# Canis lupus LOC119870132 – Large ribosomal subunit protein eL28

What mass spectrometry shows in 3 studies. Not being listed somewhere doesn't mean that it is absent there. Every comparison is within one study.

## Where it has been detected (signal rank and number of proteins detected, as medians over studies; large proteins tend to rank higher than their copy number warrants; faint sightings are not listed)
- endothelial colony-forming cells: rank 400 of 7200 (1 study)

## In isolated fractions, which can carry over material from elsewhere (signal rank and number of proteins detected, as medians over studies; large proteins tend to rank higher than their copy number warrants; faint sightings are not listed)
- dog uterine stromal cells, extracellular vesicles: rank 100 of 2200 (1 study)
- MDCK cells, extracellular vesicles: rank 170 of 780 (1 study)